Title: Protein IRS1 (IRS1) in Human cytomegalovirus [Q6SW04]

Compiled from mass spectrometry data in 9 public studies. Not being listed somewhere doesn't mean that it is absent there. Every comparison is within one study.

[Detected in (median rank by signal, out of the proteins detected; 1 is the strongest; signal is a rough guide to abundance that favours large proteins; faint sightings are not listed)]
• HFFF2 cells (Homo sapiens with Human betaherpesvirus 5) | rank 61 of 6800 (1 study)
• fibroblasts (Homo sapiens with human cytomegalovirus) | rank 210 of 6600 (1 study)
• HFFF-TERT fibroblasts (Homo sapiens with Human betaherpesvirus 5) | rank 370 of 7000 (2 studies, 140 to 590)
• fibroblasts (Homo sapiens with Human betaherpesvirus 5) | rank 380 of 6900 (1 study)
• HFFF-TERT fibroblasts (Homo sapiens with human cytomegalovirus) | rank 3500 of 5800 (1 study)

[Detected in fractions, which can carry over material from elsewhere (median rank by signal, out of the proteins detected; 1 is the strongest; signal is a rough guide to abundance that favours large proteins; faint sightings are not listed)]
• virions (Human betaherpesvirus 5 with Homo sapiens) | rank 55 of 2300 (2 studies, 29 to 81)
• HF-TERT fibroblasts, cell surface (Homo sapiens with human cytomegalovirus) | rank 120 of 1700 (1 study)

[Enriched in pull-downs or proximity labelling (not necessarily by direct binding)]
• lncRNA RAP-MS pull-downs from human foreskin fibroblasts lytically infected with HCMV Toledo | RNA1.2 sense probe vs antisense probe | 64-fold (n=2)